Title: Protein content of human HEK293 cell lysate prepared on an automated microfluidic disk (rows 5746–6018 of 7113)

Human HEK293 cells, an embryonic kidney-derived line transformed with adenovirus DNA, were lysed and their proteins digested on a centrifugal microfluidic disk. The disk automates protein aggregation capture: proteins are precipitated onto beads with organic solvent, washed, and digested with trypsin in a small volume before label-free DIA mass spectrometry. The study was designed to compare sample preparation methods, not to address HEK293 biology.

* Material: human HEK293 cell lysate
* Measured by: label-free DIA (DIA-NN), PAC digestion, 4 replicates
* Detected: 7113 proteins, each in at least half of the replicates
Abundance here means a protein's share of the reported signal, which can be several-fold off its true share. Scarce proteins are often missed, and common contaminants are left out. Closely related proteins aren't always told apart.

Gene name	Name	Abundance (ppm)
SYNRG	Synergin gamma	8.3
ZNF589	Zinc finger protein 589	8.3
TTI1	TELO2-interacting protein 1 homolog	8.3
BRD9	Bromodomain-containing protein 9	8.3
MED9	Mediator of RNA polymerase II transcription subunit 9	8.3
EHD3	EH domain-containing protein 3	8.3
RFXAP	Regulatory factor X-associated protein	8.3
WWOX	WW domain-containing oxidoreductase	8.3
FBXO45	F-box/SPRY domain-containing protein 1	8.3
BRAP	BRCA1-associated protein	8.3
CMTM4	CKLF-like MARVEL transmembrane domain-containing protein 4	8.3
GJA1	Gap junction alpha-1 protein	8.3
PNMA8A	Paraneoplastic antigen-like protein 8A	8.3
CARMIL1	F-actin-uncapping protein LRRC16A	8.3
PPM1E	Protein phosphatase 1E	8.3
UBAP1	Ubiquitin-associated protein 1	8.3
KLF16	Krueppel-like factor 16	8.3
MAP3K4	Mitogen-activated protein kinase kinase kinase 4	8.3
EDEM3	ER degradation-enhancing alpha-mannosidase-like protein 3	8.3
RAB31	Ras-related protein Rab-31	8.3
RALGAPA1	Ral GTPase-activating protein subunit alpha-1	8.3
PNPLA6	Patatin-like phospholipase domain-containing protein 6	8.3
CDCA7	Cell division cycle-associated protein 7	8.3
SLC25A17	Peroxisomal membrane protein PMP34	8.3
BIRC2	Baculoviral IAP repeat-containing protein 2	8.3
NAGLU	Alpha-N-acetylglucosaminidase	8.3
WDTC1	WD and tetratricopeptide repeats protein 1	8.2
DVL1	Segment polarity protein dishevelled homolog DVL-1	8.2
MBD2	Methyl-CpG-binding domain protein 2	8.2
CHURC1	Protein Churchill	8.2
SLC6A15	Sodium-dependent neutral amino acid transporter B(0)AT2	8.2
PTPN9	Tyrosine-protein phosphatase non-receptor type 9	8.2
FGFR1OP2	FGFR1 oncogene partner 2	8.2
MED30	Mediator of RNA polymerase II transcription subunit 30	8.2
OMA1	Metalloendopeptidase OMA1, mitochondrial	8.2
CCNT2	Cyclin-T2	8.2
CEP57	Centrosomal protein of 57 kDa	8.2
ZWILCH	Protein zwilch homolog	8.2
MYADM	Myeloid-associated differentiation marker	8.2
MCRIP2	MAPK regulated corepressor interacting protein 2	8.2
CNTN1	Contactin-1	8.2
CYP20A1	Cytochrome P450 20A1	8.2
SECISBP2	Selenocysteine insertion sequence-binding protein 2	8.2
NCS1	Neuronal calcium sensor 1	8.2
WNK2	Serine/threonine-protein kinase WNK2	8.2
SAAL1	Protein SAAL1	8.2
FAM177A1	Protein FAM177A1	8.1
MOB3A	MOB kinase activator 3A	8.1
SDHAF2	Succinate dehydrogenase assembly factor 2, mitochondrial	8.1
ITPRIP	Inositol 1,4,5-trisphosphate receptor-interacting protein	8.1
UPRT	Uracil phosphoribosyltransferase homolog	8.1
RFLNB	Refilin-B	8.1
PHF21A	PHD finger protein 21A	8.1
CCNL1	Cyclin-L1	8.1
TXNDC15	Thioredoxin domain-containing protein 15	8.1
HOXB6	Homeobox protein Hox-B6	8.1
FAM20B	Glycosaminoglycan xylosylkinase	8.1
PRORP	Mitochondrial ribonuclease P catalytic subunit	8.1
OSBPL1A	Oxysterol-binding protein-related protein 1	8.1
SAC3D1	SAC3 domain-containing protein 1	8.1
PIP4P1	Type 1 phosphatidylinositol 4,5-bisphosphate 4-phosphatase	8
LDLRAP1	Low density lipoprotein receptor adapter protein 1	8
ALG10	Dol-P-Glc:Glc(2)Man(9)GlcNAc(2)-PP-Dol alpha-1,2-glucosyltransferase	8
USF1	Upstream stimulatory factor 1	8
ABL1	Tyrosine-protein kinase ABL1	8
PTPN14	Tyrosine-protein phosphatase non-receptor type 14	8
PDK2	[Pyruvate dehydrogenase (acetyl-transferring)] kinase isozyme 2, mitochondrial	8
CENPQ	Centromere protein Q	8
SCARF2	Scavenger receptor class F member 2	8
ACAD8	Isobutyryl-CoA dehydrogenase, mitochondrial	8
CCDC102A	Coiled-coil domain-containing protein 102A	8
MACO1	Macoilin	8
USP34	Ubiquitin carboxyl-terminal hydrolase 34	8
DLG3	Disks large homolog 3	7.9
SNTA1	Alpha-1-syntrophin	7.9
ADNP2	Activity-dependent neuroprotector homeobox protein 2	7.9
SYK	Tyrosine-protein kinase SYK	7.9
RDH10	Retinol dehydrogenase 10	7.9
EML1	Echinoderm microtubule-associated protein-like 1	7.9
ARHGEF11	Rho guanine nucleotide exchange factor 11	7.9
GUF1	Translation factor GUF1, mitochondrial	7.9
KIRREL1	Kin of IRRE-like protein 1	7.9
ZNF747	Zinc finger protein 747	7.9
ZBTB11	Zinc finger and BTB domain-containing protein 11	7.9
PNPLA8	Calcium-independent phospholipase A2-gamma	7.9
ZNF48	Zinc finger protein 48	7.9
KXD1	KxDL motif-containing protein 1	7.9
ZFP62	Zinc finger protein 62 homolog	7.9
KRIT1	Krev interaction trapped protein 1	7.9
CRTC3	CREB-regulated transcription coactivator 3	7.9
CSPG5	Chondroitin sulfate proteoglycan 5	7.9
FKBP1B	Peptidyl-prolyl cis-trans isomerase FKBP1B	7.9
PIK3R2	Phosphatidylinositol 3-kinase regulatory subunit beta	7.9
CD151	CD151 antigen	7.9
JAK1	Tyrosine-protein kinase JAK1	7.8
ALAS1	5-aminolevulinate synthase, non-specific, mitochondrial	7.8
ABR	Active breakpoint cluster region-related protein	7.8
HSD17B7	3-keto-steroid reductase/17-beta-hydroxysteroid dehydrogenase 7	7.8
TSC1	Hamartin	7.8
NR2F6	Nuclear receptor subfamily 2 group F member 6	7.8
PPP1R14C	Protein phosphatase 1 regulatory subunit 14C	7.8
NOS1AP	Carboxyl-terminal PDZ ligand of neuronal nitric oxide synthase protein	7.8
CYB5R4	Cytochrome b5 reductase 4	7.8
IFT172	Intraflagellar transport protein 172 homolog	7.8
SNRNP48	U11/U12 small nuclear ribonucleoprotein 48 kDa protein	7.8
FKBP14	Peptidyl-prolyl cis-trans isomerase FKBP14	7.8
HEMK2	Methyltransferase HEMK2	7.8
ANKRD27	Ankyrin repeat domain-containing protein 27	7.8
PIK3R1	Phosphatidylinositol 3-kinase regulatory subunit alpha	7.8
ATM	Serine-protein kinase ATM	7.8
MND1	Meiotic nuclear division protein 1 homolog	7.8
SIX4	Homeobox protein SIX4	7.8
VANGL2	Vang-like protein 2	7.8
RIMOC1	RAB7A-interacting MON1-CCZ1 complex subunit 1	7.8
HEATR5B	HEAT repeat-containing protein 5B	7.8
NUFIP1	FMR1-interacting protein NUFIP1	7.8
KDM4A	Lysine-specific demethylase 4A	7.8
REXO1	RNA exonuclease 1 homolog	7.8
PEX3	Peroxisomal biogenesis factor 3	7.8
CCDC28A	Coiled-coil domain-containing protein 28A	7.7
TRMT13	tRNA:m(4)X modification enzyme TRM13 homolog	7.7
MSX2	Homeobox protein MSX-2	7.7
ANKRD13A	Ankyrin repeat domain-containing protein 13A	7.7
LRCH4	Leucine-rich repeat and calponin homology domain-containing protein 4	7.7
TEDC2	Tubulin epsilon and delta complex protein 2	7.7
GALT	Galactose-1-phosphate uridylyltransferase	7.7
AXIN1	Axin-1	7.7
PRKAR1B	cAMP-dependent protein kinase type I-beta regulatory subunit	7.7
YIPF1	Protein YIPF1	7.7
IRF2BPL	Probable E3 ubiquitin-protein ligase IRF2BPL	7.7
PEX12	Peroxisome assembly protein 12	7.7
PGM2L1	Glucose 1,6-bisphosphate synthase	7.7
CENPT	Centromere protein T	7.7
RBIS	Ribosomal biogenesis factor	7.7
RASSF7	Ras association domain-containing protein 7	7.6
TANC1	Protein TANC1	7.6
CAPNS2	Calpain small subunit 2	7.6
KDM5A	Lysine-specific demethylase 5A	7.6
ZNF397	Zinc finger protein 397	7.6
PALM3	Paralemmin-3	7.6
SMARCD3	SWI/SNF-related matrix-associated actin-dependent regulator of chromatin subfamily D member 3	7.6
SUV39H2	Histone-lysine N-methyltransferase SUV39H2	7.6
LGR4	Leucine-rich repeat-containing G-protein coupled receptor 4	7.6
GPC1	Glypican-1	7.6
INPP5A	Inositol polyphosphate-5-phosphatase A	7.6
COL4A2	Collagen alpha-2(IV) chain	7.6
E2F5	Transcription factor E2F5	7.6
PROSER1	Proline and serine-rich protein 1	7.6
KCTD5	BTB/POZ domain-containing protein KCTD5	7.5
SLC44A1	Choline transporter-like protein 1	7.5
RNF13	E3 ubiquitin-protein ligase RNF13	7.5
AGFG2	Arf-GAP domain and FG repeat-containing protein 2	7.5
DAPK3	Death-associated protein kinase 3	7.5
P4HA1	Prolyl 4-hydroxylase subunit alpha-1	7.5
MYBL2	Myb-related protein B	7.5
BBS2	BBSome complex member BBS2	7.4
BCL2L1	Bcl-2-like protein 1	7.4
MOSPD2	Motile sperm domain-containing protein 2	7.4
NKX2-4	Homeobox protein Nkx-2.4	7.4
FAM3A	Protein FAM3A	7.4
AP1AR	AP-1 complex-associated regulatory protein	7.4
ZBTB5	Zinc finger and BTB domain-containing protein 5	7.4
PUS3	tRNA pseudouridine(38/39) synthase	7.4
CKAP2L	Cytoskeleton-associated protein 2-like	7.4
TINF2	TERF1-interacting nuclear factor 2	7.4
HERPUD1	Homocysteine-responsive endoplasmic reticulum-resident ubiquitin-like domain member 1 protein	7.4
ACP6	Lysophosphatidic acid phosphatase type 6	7.3
DAGLB	Diacylglycerol lipase-beta	7.3
ASL	Argininosuccinate lyase	7.3
CDC42SE2	CDC42 small effector protein 2	7.3
CASP6	Caspase-6	7.3
TP53I11	Tumor protein p53-inducible protein 11	7.3
CCDC71	Coiled-coil domain-containing protein 71	7.3
PICK1	PRKCA-binding protein	7.3
SLC7A2	Cationic amino acid transporter 2	7.3
GULP1	PTB domain-containing engulfment adapter protein 1	7.3
GLCE	D-glucuronyl C5-epimerase	7.3
ALG3	Dol-P-Man:Man(5)GlcNAc(2)-PP-Dol alpha-1,3-mannosyltransferase	7.3
NFATC3	Nuclear factor of activated T-cells, cytoplasmic 3	7.3
PPP1R21	Protein phosphatase 1 regulatory subunit 21	7.3
OSCP1	Protein OSCP1	7.3
TMLHE	Trimethyllysine dioxygenase, mitochondrial	7.3
DGKE	Diacylglycerol kinase epsilon	7.3
VANGL1	Vang-like protein 1	7.2
NATD1	Protein NATD1	7.2
UXS1	UDP-glucuronic acid decarboxylase 1	7.2
CTDSP1	Carboxy-terminal domain RNA polymerase II polypeptide A small phosphatase 1	7.2
OSBPL2	Oxysterol-binding protein-related protein 2	7.2
ZNF691	Zinc finger protein 691	7.2
CACNA2D1	Voltage-dependent calcium channel subunit alpha-2/delta-1	7.2
PTPRG	Receptor-type tyrosine-protein phosphatase gamma	7.2
FBXL8	F-box/LRR-repeat protein 8	7.2
LYZ	Lysozyme C	7.2
FARP2	FERM, ARHGEF and pleckstrin domain-containing protein 2	7.2
DCTD	Deoxycytidylate deaminase	7.2
HEY1	Hairy/enhancer-of-split related with YRPW motif protein 1	7.2
HABP4	Intracellular hyaluronan-binding protein 4	7.2
C9orf72	Guanine nucleotide exchange factor C9orf72	7.2
LZTR1	Leucine-zipper-like transcriptional regulator 1	7.2
PITX1	Pituitary homeobox 1	7.2
SPRTN	DNA-dependent metalloprotease SPRTN	7.2
FHL2	Four and a half LIM domains protein 2	7.2
INTS8	Integrator complex subunit 8	7.2
COX6A1	Cytochrome c oxidase subunit 6A1, mitochondrial	7.2
TANGO6	Transport and Golgi organization protein 6 homolog	7.2
PIAS2	E3 SUMO-protein ligase PIAS2	7.2
DNLZ	DNL-type zinc finger protein	7.2
FADS1	Acyl-CoA (8-3)-desaturase	7.2
NAB2	NGFI-A-binding protein 2	7.2
ATG4C	Cysteine protease ATG4C	7.2
ZNF574	Zinc finger protein 574	7.2
PRNP	Major prion protein	7.2
ITGA8	Integrin alpha-8	7.2
DENND11	DENN domain-containing protein 11	7.1
ABCB6	ATP-binding cassette sub-family B member 6	7.1
BORA	Protein aurora borealis	7.1
MPHOSPH9	M-phase phosphoprotein 9	7.1
THEM4	Acyl-coenzyme A thioesterase THEM4	7.1
DNAJC16	DnaJ homolog subfamily C member 16	7.1
GTF2H2	General transcription factor IIH subunit 2	7.1
KLHL9	Kelch-like protein 9	7.1
MAN1B1	Endoplasmic reticulum mannosyl-oligosaccharide 1,2-alpha-mannosidase	7.1
CHKA	Choline kinase alpha	7.1
LAMB1	Laminin subunit beta-1	7.1
MIB2	E3 ubiquitin-protein ligase MIB2	7.1
SLC25A29	Mitochondrial basic amino acids transporter	7.1
RAB28	Ras-related protein Rab-28	7
TCP11L1	T-complex protein 11-like protein 1	7
ZNF146	Zinc finger protein OZF	7
MLLT11	Protein AF1q	7
FOXO3	Forkhead box protein O3	7
BTD	Biotinidase	7
EEF1AKMT4	EEF1A lysine methyltransferase 4	7
MON1B	Vacuolar fusion protein MON1 homolog B	7
BRIP1	Fanconi anemia group J protein	7
SH3PXD2A	SH3 and PX domain-containing protein 2A	7
MICU2	Calcium uptake protein 2, mitochondrial	7
UTP23	rRNA-processing protein UTP23 homolog	7
DLGAP4	Disks large-associated protein 4	7
KANSL3	KAT8 regulatory NSL complex subunit 3	7
CSNK1G2	Casein kinase I isoform gamma-2	7
CDCA3	Cell division cycle-associated protein 3	7
RNF10	E3 ubiquitin-protein ligase RNF10	7
PAAT	ATPase PAAT	7
CHTF8	Chromosome transmission fidelity protein 8 homolog	6.9
MRPS10	Small ribosomal subunit protein uS10m	6.9
NCR3LG1	Natural cytotoxicity triggering receptor 3 ligand 1	6.9
AGAP1	Arf-GAP with GTPase, ANK repeat and PH domain-containing protein 1	6.9
PPP1R9A	Neurabin-1	6.9
CTSH	Pro-cathepsin H	6.9
TFEB	Transcription factor EB	6.9
NCOA3	Nuclear receptor coactivator 3	6.9
ZBTB2	Zinc finger and BTB domain-containing protein 2	6.9
IGSF3	Immunoglobulin superfamily member 3	6.9
BCL2	Apoptosis regulator Bcl-2	6.9
TSEN2	tRNA-splicing endonuclease subunit Sen2	6.9
ADARB1	Double-stranded RNA-specific editase 1	6.9
TULP3	Tubby-related protein 3	6.9
SORBS1	Sorbin and SH3 domain-containing protein 1	6.9
CDC42EP3	Cdc42 effector protein 3	6.9
LPCAT4	Lysophospholipid acyltransferase LPCAT4	6.8
PWWP3A	PWWP domain-containing DNA repair factor 3A	6.8
EAPP	E2F-associated phosphoprotein	6.8
NDUFA1	NADH dehydrogenase [ubiquinone] 1 alpha subcomplex subunit 1	6.8
HOXB8	Homeobox protein Hox-B8	6.8
RPS6KA4	Ribosomal protein S6 kinase alpha-4	6.8
HAUS2	HAUS augmin-like complex subunit 2	6.8
SPINT2	Kunitz-type protease inhibitor 2	6.8
KATNAL1	Katanin p60 ATPase-containing subunit A-like 1	6.8
RXRB	Retinoic acid receptor RXR-beta	6.8
GTF2H4	General transcription factor IIH subunit 4	6.8
ZNF580	Zinc finger protein 580	6.8
TRAF2	TNF receptor-associated factor 2	6.7